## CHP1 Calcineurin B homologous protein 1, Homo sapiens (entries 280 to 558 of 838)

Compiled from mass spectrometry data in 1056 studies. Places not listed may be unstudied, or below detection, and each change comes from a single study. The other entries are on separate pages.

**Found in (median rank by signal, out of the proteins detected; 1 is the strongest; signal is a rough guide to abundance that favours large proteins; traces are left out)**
adrenal gland  rank 2200 of 6300 (3 studies, 1900 to 2400)
brown adipocytes  rank 1500 of 3100 (1 study)
BE(2)-C cells  rank 2400 of 7400 (1 study)
THP-1 macrophages  rank 1900 of 4800 (8 studies, middle half 1700 to 2300)
peripheral blood mononuclear cells  rank 2100 of 6100 (4 studies, 1600 to 2600)
22Rv1 cells  rank 2000 of 5200 (7 studies, 510 to 3300)
cultured breast cell line  rank 2300 of 6900 (1 study)
gingival fibroblasts (Homo sapiens with Human alphaherpesvirus 1)  rank 2000 of 5200 (1 study)
craniopharyngioma  rank 1700 of 3600 (1 study)
pancreatic tumor  rank 2400 of 7600 (1 study)
HCCLM3 cells  rank 2100 of 5800 (1 study)
bone marrow mesenchymal stromal cells  rank 1900 of 4800 (2 studies, 1800 to 2000)
U2OS cells  rank 2100 of 5900 (16 studies, middle half 1900 to 2500)
liver metastasis  rank 2300 of 7000 (1 study)
endothelial colony forming cells  rank 2600 of 8300 (1 study)
breast tumor  rank 1900 of 4600 (5 studies, 1600 to 2500)
DKFZ-BT66 cells  rank 2100 of 5700 (1 study)
premotor cortex  rank 1700 of 3700 (1 study)
monocyte-derived dendritic cells  rank 1300 of 2100 (1 study)
acute myeloid leukemia cells  rank 1800 of 4300 (1 study)
Calu-3 cells (Homo sapiens with Severe acute respiratory syndrome coronavirus 2)  rank 2400 of 7400 (3 studies, 1500 to 4000)
low-density neutrophils  rank 1600 of 3100 (1 study)
HFF-1 cells (Homo sapiens with Monkeypox virus)  rank 1600 of 3000 (1 study)
dermal fibroblasts  rank 2100 of 5300 (8 studies, middle half 1400 to 2300)
cardiac organoids  rank 2100 of 5200 (2 studies, 1600 to 2500)
esophageal epithelium  rank 1400 of 2500 (1 study)
iPSC-derived myoblasts  rank 2200 of 5700 (1 study)
liver spheroids  rank 2200 of 5900 (1 study)
placental villi (Homo sapiens with Zika virus)  rank 1600 of 3200 (1 study)
glioblastoma cells  rank 2400 of 6800 (4 studies, 1700 to 3000)
UM-UC-3 cells  rank 2100 of 5200 (1 study)
HAP1 cells  rank 2400 of 7100 (9 studies, middle half 1700 to 3300)
brain endothelial cells  rank 2600 of 8500 (1 study)
left atrial appendage  rank 1300 of 2200 (1 study)
MCF10A cells  rank 2400 of 6800 (6 studies, 1800 to 4100)
skeletal muscle  rank 1600 of 3100 (8 studies, middle half 1400 to 1800)
LNCaP cells  rank 2300 of 6100 (6 studies, 1300 to 2600)
A-498 cells  rank 2100 of 5300 (2 studies, 1300 to 2900)
NBL-S cells  rank 1800 of 3900 (1 study)
SF188 cells  rank 1500 of 2800 (1 study)
AsPC-1 cells  rank 2400 of 6700 (1 study)
intestinal epithelial cell monolayers  rank 2200 of 5500 (1 study)
KBM-7 cells  rank 2500 of 7500 (1 study)
colon mucosa  rank 2000 of 4600 (2 studies, 1800 to 2100)
pleura  rank 2200 of 5500 (1 study)
adipose-derived stem cells  rank 1600 of 3100 (1 study)
visceral adipose tissue  rank 1400 of 2300 (3 studies, 1100 to 1500)
THP-1 cells  rank 2100 of 5100 (13 studies, middle half 2000 to 3500)
OMM2.3 cells  rank 1700 of 3300 (1 study)
bronchial epithelial cells  rank 2000 of 4600 (2 studies, 1500 to 2500)
BT-474 cells  rank 2600 of 7700 (2 studies, 2200 to 2900)
oral squamous cell carcinoma  rank 2000 of 4600 (1 study)
BT12 cells  rank 1400 of 2400 (1 study)
TEX cells  rank 2400 of 6800 (1 study)
colorectal cancer organoids  rank 2400 of 6300 (2 studies, 1700 to 3000)
OE33 cells  rank 2000 of 4600 (2 studies)
skin fibroblasts  rank 2000 of 4500 (6 studies, 330 to 2200)
KM12 cells  rank 2400 of 6700 (1 study)
cardiac fibroblasts  rank 1900 of 3900 (1 study)
renal proximal tubular epithelial cells (Homo sapiens with BK polyomavirus)  rank 2600 of 7500 (1 study)
HUVEC-CS cells  rank 2300 of 5900 (1 study)
DAOY cells  rank 2300 of 5900 (2 studies, 1800 to 2800)
monocytes  rank 1600 of 3000 (3 studies, 1300 to 1900)
HEK293 cells  rank 2500 of 6900 (35 studies, middle half 1800 to 3100)
thyroid gland  rank 1900 of 4100 (2 studies, 1800 to 2000)
HK-2 cells (Homo sapiens with Severe acute respiratory syndrome coronavirus 2)  rank 2000 of 4300 (1 study)
HCC1937 cells  rank 1900 of 4100 (1 study)
Flp-In T-REx 293 cells  rank 2700 of 8300 (1 study)
RERF-LC-KJ cells  rank 1700 of 3300 (1 study)
kidney organoids  rank 1900 of 3800 (2 studies, 1300 to 2400)
intracellular in epithelial cells (Pseudomonas aeruginosa with Homo sapiens)  rank 2000 of 4200 (1 study)
MCF-7 cells  rank 2200 of 5400 (22 studies, middle half 1600 to 2500)
induced pluripotent stem cells  rank 2700 of 7800 (13 studies, middle half 2400 to 3000)
subcutaneous adipose tissue  rank 2100 of 4800 (2 studies, 1800 to 2300)
SEM cells  rank 2700 of 8100 (1 study)
iPSC-derived macrophages  rank 2400 of 6400 (2 studies, 1800 to 3100)
tumor pericytes  rank 2300 of 5600 (1 study)
temporal lobe  rank 1900 of 3800 (1 study)
AGS cells  rank 2200 of 5300 (3 studies, 2100 to 2300)
liver sinusoidal endothelial cells  rank 2500 of 6800 (1 study)
liver endothelial cells  rank 2800 of 8400 (1 study)
tonsil  rank 2200 of 5000 (1 study)
right ventricle myocardium  rank 1600 of 2600 (1 study)
LUHMES cells  rank 2100 of 4700 (2 studies, 2000 to 2200)
teratoma  rank 1800 of 3400 (1 study)
THP-1 macrophages (Homo sapiens with Vaccinia virus)  rank 2600 of 7200 (1 study)
MDA-MB-468 cells  rank 2400 of 6200 (4 studies, 1700 to 2500)
Huh7 cells (Homo sapiens with MERS coronavirus)  rank 2500 of 6900 (1 study)
cardiac microtissue  rank 1800 of 3300 (1 study)
organotypic epidermis  rank 2500 of 6700 (1 study)
cervical squamous cell carcinoma cells  rank 2500 of 6300 (1 study)
cerebral organoids  rank 2400 of 6100 (6 studies, 2300 to 3500)
Expi293F cells  rank 1800 of 3400 (1 study)
thyroid  rank 1400 of 2200 (1 study)
iPSC-derived dopaminergic neurons  rank 2900 of 8800 (1 study)
induced neurons  rank 2500 of 6700 (4 studies, 1600 to 3700)
placental villi  rank 1800 of 3200 (1 study)
renal proximal tubular epithelial cells  rank 2700 of 7500 (1 study)
mitral valve  rank 1700 of 3000 (1 study)
hTERT RPE-1 cells  rank 2600 of 7100 (3 studies, 1500 to 4100)
NT2-D1 cells  rank 2200 of 4800 (1 study)
EA.hy926 cells  rank 2800 of 7900 (2 studies, 2100 to 3400)
skin  rank 1800 of 3400 (9 studies, middle half 1800 to 2400)
embryonic stem cells  rank 2700 of 7200 (5 studies, 1800 to 4500)
platelets  rank 1900 of 3500 (3 studies, 1400 to 2100)
articular chondrocytes  rank 2700 of 7200 (1 study)
OVCAR-8 cells  rank 2500 of 6300 (2 studies, 2500 to 2600)
occipital cortex  rank 2000 of 3800 (1 study)
patient-derived glioblastoma cells  rank 2000 of 4100 (1 study)
QH cells  rank 1900 of 3500 (1 study)
HEL cells  rank 2300 of 5500 (1 study)
thrombus  rank 1500 of 2300 (1 study)
breast  rank 2600 of 6600 (2 studies, 2000 to 3100)
RKO cells  rank 2400 of 5900 (7 studies, 1700 to 2800)
luminal progenitor cells  rank 2400 of 5800 (1 study)
MEG-01 cells  rank 2700 of 7300 (2 studies, 2000 to 3500)
LX-2 cells  rank 2700 of 7300 (2 studies, 2200 to 3300)
LN-229 cells  rank 1700 of 2900 (1 study)
BT-549 cells  rank 2700 of 7200 (2 studies, 2200 to 3300)
skull bone marrow  rank 2100 of 4300 (1 study)
HEK293 Flp-In cells  rank 3000 of 8400 (1 study)
HFFF-TERT fibroblasts (Homo sapiens with Human betaherpesvirus 5)  rank 2900 of 7800 (1 study)
pancreatic tumor epithelium  rank 1800 of 3200 (1 study)
HFFF2 cells (Homo sapiens with Human betaherpesvirus 5)  rank 2700 of 6800 (1 study)
fibroblasts  rank 2700 of 6800 (5 studies, 2000 to 3800)
SW480 cells  rank 2800 of 7200 (6 studies, 2100 to 4600)
KGN cells  rank 2100 of 4200 (2 studies)
HaCaT cells (Homo sapiens with Human alphaherpesvirus 1)  rank 2500 of 5800 (1 study)
MRC-5 cells  rank 2500 of 5900 (1 study)
RPTEC/TERT1 cells  rank 1900 of 3300 (2 studies)
cerebral cortex  rank 2400 of 5500 (5 studies, 1200 to 3800)
MRC-5 cells (Homo sapiens with Simian adenovirus Y25 with Severe acute respiratory syndrome coronavirus 2)  rank 2500 of 5900 (1 study)
HEK293T cells  rank 2500 of 5700 (30 studies, middle half 2100 to 3100)
KG-1a cells  rank 2600 of 6000 (1 study)
head and neck squamous cell carcinoma tumor  rank 3200 of 9200 (1 study)
RPE1 cells  rank 2200 of 4600 (3 studies, 1900 to 3100)
DKFZ-BT40 cells  rank 2500 of 5600 (1 study)
lung tumor  rank 2300 of 4700 (5 studies, 1900 to 3200)
trophectoderm stem cells  rank 1800 of 3000 (1 study)
iPSC-derived cardiac cells  rank 2800 of 6800 (1 study)
ABC-1 cells  rank 1900 of 3300 (1 study)
lentoid bodies  rank 3100 of 8700 (1 study)
A549 cells (Homo sapiens with Human adenovirus C serotype 5)  rank 2500 of 5600 (1 study)
Huh-7 Lunet cells  rank 1700 of 2700 (1 study)
pancreatic stellate cells  rank 2200 of 4200 (1 study)
lung  rank 2600 of 5800 (5 studies, 1300 to 3600)
BLM cells  rank 3000 of 7700 (1 study)
LM3 cells  rank 2400 of 5300 (1 study)
Tig120 fibroblasts  rank 2000 of 3500 (1 study)
LGG275 astrocytoma cells  rank 2500 of 5300 (1 study)
uterine fluid  rank 1700 of 2400 (1 study)
white matter  rank 2800 of 6900 (1 study)
carotid atherosclerotic plaque  rank 2300 of 4400 (1 study)
skull  rank 2200 of 4200 (2 studies, 1800 to 2600)
adrenal medulla  rank 1700 of 2400 (1 study)
SET-2 cells  rank 2600 of 5900 (1 study)
BT40 cells  rank 2300 of 4600 (1 study)
pelvis bone marrow  rank 2500 of 5500 (1 study)
transplanted colon organoids  rank 2800 of 6700 (1 study)
temporal cortex  rank 2400 of 4800 (2 studies, 1900 to 2900)
A549 cells (Homo sapiens with Simian adenovirus Y25 with Severe acute respiratory syndrome coronavirus 2)  rank 2800 of 6400 (1 study)
anus  rank 1800 of 2600 (1 study)
NALM-6 cells  rank 3100 of 8100 (1 study)
LS1034 cells  rank 3100 of 7900 (1 study)
A1847 cells  rank 2300 of 4400 (1 study)
SiHa cells (Homo sapiens with Human papillomavirus type 16)  rank 2200 of 3900 (1 study)
HPAC cells  rank 2700 of 6100 (1 study)
myotubes  rank 1800 of 2500 (1 study)
mesenchymal stem cells  rank 2000 of 3300 (3 studies, 820 to 2700)
SH-SY5Y cells  rank 3000 of 7500 (10 studies, middle half 2300 to 3600)
urinary bladder  rank 2400 of 4600 (1 study)
Caco-2 cells (Homo sapiens with Severe acute respiratory syndrome coronavirus 2)  rank 2500 of 5100 (4 studies, 1700 to 3000)
ERα-CALUX cells  rank 2400 of 4700 (1 study)
ME-1 cells  rank 2700 of 5800 (1 study)
sonicate fluid  rank 1800 of 2700 (1 study)
2102Ep cells  rank 2000 of 3200 (1 study)
TT cells  rank 3200 of 8100 (1 study)
AML cells  rank 2700 of 6000 (3 studies, 1900 to 2800)
Flp-In 293 cells  rank 3100 of 7700 (1 study)
myoblasts (Homo sapiens with Zika virus)  rank 2000 of 3300 (1 study)
H4 neuroglioma cells  rank 2100 of 3500 (1 study)
CD8+ CAR-T cells  rank 2800 of 6400 (1 study)
CaOV3 cells  rank 2500 of 5000 (1 study)
SNU-423 cells  rank 2900 of 6600 (1 study)
PNT1A cells  rank 2600 of 5300 (1 study)
iPSC-derived astrocytes  rank 2900 of 6800 (4 studies, 2100 to 3700)
monocytes (Homo sapiens with Zika virus)  rank 1900 of 2800 (1 study)
A2780 cells  rank 3100 of 7300 (3 studies, 2600 to 4900)
myoblasts  rank 2100 of 3400 (1 study)
pancreatic islets  rank 2600 of 5200 (2 studies, 2400 to 2800)
SK-N-BE(2)-C cells  rank 2500 of 4700 (1 study)
DLD-1 cells  rank 2400 of 4600 (7 studies, 1700 to 2600)
SW1990 cells  rank 3000 of 7000 (1 study)
HGEK-16 gingival keratinocytes (Homo sapiens with Aggregatibacter actinomycetemcomitans)  rank 2100 of 3300 (1 study)
patient-derived tumoroids  rank 2900 of 6600 (1 study)
neural progenitor cells  rank 3100 of 7300 (3 studies, 1500 to 3200)
olfactory bulb  rank 1900 of 2700 (1 study)
T cells  rank 2200 of 3700 (3 studies, 940 to 2300)
peripheral blood leukemia cells  rank 2700 of 5600 (2 studies)
N/TERT keratinocytes  rank 2500 of 4700 (1 study)
frontal cortex  rank 2300 of 3900 (4 studies, 1100 to 3400)
iPSC-derived neurons  rank 3100 of 7500 (4 studies, 1900 to 4300)
iPSC-derived midbrain dopaminergic neurons  rank 3000 of 6800 (2 studies, 2100 to 3900)
colon submucosa/wall  rank 2000 of 3000 (1 study)
colon  rank 2500 of 4600 (4 studies, 1400 to 2600)
cultured cancer cells  rank 3300 of 8300 (1 study)
bone marrow mesenchymal stem cells  rank 2700 of 5500 (2 studies, 2700 to 2800)
UT-7 cells  rank 2800 of 5900 (1 study)
NB4 cells  rank 2600 of 4900 (2 studies, 2100 to 3000)
HFFF2 cells  rank 3000 of 6700 (1 study)
HepG2 cells  rank 2900 of 6200 (17 studies, middle half 2100 to 3500)
embryoid bodies  rank 3100 of 7200 (1 study)
MM6 cells  rank 2800 of 5900 (1 study)
circulating osteoprogenitor cells  rank 2000 of 2900 (1 study)
nasal mucosa  rank 2300 of 4000 (1 study)
peripheral blood AML blasts  rank 2700 of 5500 (1 study)
synovial membrane  rank 3100 of 7000 (1 study)
Mono-Mac-6 cells  rank 2900 of 6000 (1 study)
colorectal adenoma  rank 2700 of 5200 (2 studies, 2400 to 3000)
HGEK-16 gingival keratinocytes (Homo sapiens with Aggregatibacter aphrophilus)  rank 2100 of 3300 (1 study)
PL-21 cells  rank 2800 of 5700 (1 study)
HD-MB03 cells  rank 2400 of 4300 (2 studies, 2300 to 2600)
meibomian gland carcinoma cells  rank 2300 of 3800 (1 study)
hepatocytes  rank 2600 of 4800 (4 studies, 2300 to 2800)
OCI-AML2 cells  rank 2700 of 5200 (2 studies, 2500 to 2900)
urothelial cells (Homo sapiens with BK polyomavirus)  rank 3200 of 7500 (1 study)
AMO-1 cells  rank 2700 of 5300 (1 study)
vertebra  rank 2900 of 5700 (1 study)
medulloblastoma tumor  rank 3400 of 8300 (1 study)
pelvis  rank 2800 of 5400 (1 study)
adipocytes  rank 2300 of 3700 (2 studies, 1800 to 2900)
Hep3B2.1-7 cells  rank 3100 of 6600 (1 study)
COR-L24 cells  rank 3500 of 8500 (1 study)
VL-17A cells  rank 3000 of 6100 (1 study)
Caki-1 cells  rank 2200 of 3400 (1 study)
Merkel cell carcinoma xenograft tumor (Homo sapiens with Mus musculus)  rank 3900 of 11000 (1 study)
tear fluid  rank 2200 of 3200 (2 studies)
MO3.13 cells  rank 2200 of 3200 (1 study)
Kasumi-1 cells  rank 2800 of 5200 (2 studies, 2400 to 3200)
peripheral blood leukocytes  rank 2500 of 4100 (1 study)
ML-2 cells  rank 2900 of 5800 (1 study)
Jurkat cells  rank 3200 of 6800 (11 studies, middle half 2900 to 3800)
urothelial cells  rank 3400 of 7500 (1 study)
iPSC-derived retinal pigment epithelium  rank 3400 of 7600 (1 study)
colorectal tumor  rank 3000 of 6100 (3 studies, 2100 to 3300)
AC16 cells (Homo sapiens with Severe acute respiratory syndrome coronavirus 2)  rank 2600 of 4400 (1 study)
diffuse intrinsic pontine glioma cells  rank 2400 of 3800 (1 study)
HEL92.1.7 cells  rank 3000 of 5800 (1 study)
NLF cells  rank 2400 of 3600 (1 study)
KMS-34 cells  rank 2700 of 4700 (1 study)
Huh7 xenograft tumor (Homo sapiens with Mus musculus)  rank 2600 of 4400 (1 study)
osteosarcoma cells  rank 3300 of 7100 (1 study)
melanoma  rank 3400 of 7300 (3 studies, 1800 to 3600)
KURAMOCHI cells  rank 2800 of 5100 (1 study)
Caco-2 cells  rank 2900 of 5200 (5 studies, 360 to 3200)
RPMI-8226 cells  rank 3100 of 6200 (2 studies, 2400 to 3900)
fibroblasts (Homo sapiens with human cytomegalovirus)  rank 3200 of 6600 (1 study)
pancreatic duct-like organoids  rank 2900 of 5200 (2 studies, 2100 to 3600)
liver  rank 2800 of 5000 (10 studies, middle half 2400 to 2900)
ECRF24 cells  rank 2300 of 3300 (1 study)
HL-60 cells  rank 3000 of 5500 (4 studies, 2000 to 3800)
CD4+ CAR-T cells  rank 2900 of 5100 (1 study)
HEK293T cells (Homo sapiens with Severe acute respiratory syndrome coronavirus 2)  rank 2900 of 5200 (1 study)
bone marrow mesenchymal progenitor cells  rank 2400 of 3500 (1 study)
medulloblastoma  rank 3500 of 7700 (2 studies, 3400 to 3700)
RS4;11 cells  rank 3100 of 5800 (1 study)
SD-1 cells  rank 3100 of 5700 (1 study)
SK-HEP-1 cells  rank 2400 of 3600 (1 study)
neuroblastoma cells  rank 2500 of 3800 (1 study)
bone marrow stromal stem cells  rank 2500 of 3700 (1 study)
NCI-H1568 cells  rank 3400 of 7200 (1 study)
OCI-AML3 cells  rank 3200 of 6000 (1 study)
NB1 cells  rank 3800 of 8300 (2 studies, 3000 to 4600)
SIG-M5 cells  rank 3100 of 5800 (1 study)
colon organoids  rank 3600 of 7500 (1 study)
Ramos cells  rank 3300 of 6600 (3 studies, 2800 to 3800)
ES-2 cells  rank 2900 of 4800 (1 study)
NIH:OVCAR-3 cells  rank 2900 of 4900 (1 study)
U1 cells (Homo sapiens with Human immunodeficiency virus 1)  rank 3300 of 6400 (1 study)